Streptomyces coelicolor SCO6027 (Acetyl-coa acetyltransferase (Thiolase))

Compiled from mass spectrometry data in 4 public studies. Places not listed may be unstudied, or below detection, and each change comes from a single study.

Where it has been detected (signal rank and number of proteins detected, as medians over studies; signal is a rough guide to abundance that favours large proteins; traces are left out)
  cultured cells | no. 1000 of 1900 (4 studies, 470 to 1200)

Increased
  65 h vs 33 h after inoculation (after vs before phosphate depletion) — mycelium of Streptomyces coelicolor M1152 from batch fermentations — 1.6× (n=3)
  strain 2H1A vs wild type — Streptomyces coelicolor colonies grown on SFM agar — 1.9× (n=3)
  strain 2H1I vs wild type — Streptomyces coelicolor colonies grown on SFM agar — 3.7× (n=3)
  strain 8H1B vs wild type — Streptomyces coelicolor colonies grown on SFM agar — 1.6× (n=3)
  strain 9H1A vs wild type — Streptomyces coelicolor colonies grown on SFM agar — 3.6× (n=3)
  strain 9H1B vs wild type — Streptomyces coelicolor colonies grown on SFM agar — 1.6× (n=3)